## clh-1, Chloride channel protein, Caenorhabditis elegans

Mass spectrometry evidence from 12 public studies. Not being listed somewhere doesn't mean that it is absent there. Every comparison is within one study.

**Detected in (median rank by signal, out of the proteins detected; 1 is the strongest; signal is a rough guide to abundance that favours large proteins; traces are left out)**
young adult; #1600 of 5200 (2 studies, 1400 to 1900)
whole animal; #2700 of 5500 (2 studies, 2200 to 3300)
whole organism; #2600 of 4900 (2 studies, 2500 to 2600)
whole body; #2900 of 5100 (4 studies, 2700 to 3200)

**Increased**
day 5 vs day 1 of adulthood, wild type [whole adult C. elegans worms]: 1.6-fold (n=4)
day 15 vs day 1 of adulthood, wild type [whole adult C. elegans worms]: 1.9-fold (n=4)

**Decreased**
UV-B (60 mJ/cm2, 6 h) vs mock treatment [whole L1 larvae of Caenorhabditis elegans lin-52(n771) mutants]: 1.6-fold (n=5)

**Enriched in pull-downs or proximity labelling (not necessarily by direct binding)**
SUTU-7::TurboID pull-down vs SEC-61.B TurboID control [streptavidin pull-downs of biotinylated proteins from whole L4/young adult Caenorhabditis elegans MP3 strain]: 2.5-fold (n=3)
SUTU-7::TurboID pull-down in maco-1 mutant vs SEC-61.B TurboID control [streptavidin pull-downs of biotinylated proteins from whole L4/young adult Caenorhabditis elegans MP3 strain]: 4.6-fold (n=3)

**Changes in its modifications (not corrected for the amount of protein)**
K896 ubiquitination (diGly remnant on lysine) (G5EDQ0): rpn-6 RNAi vs empty-vector RNAi [whole day-5 adult Caenorhabditis elegans worms]: 1.8-fold higher (n=3)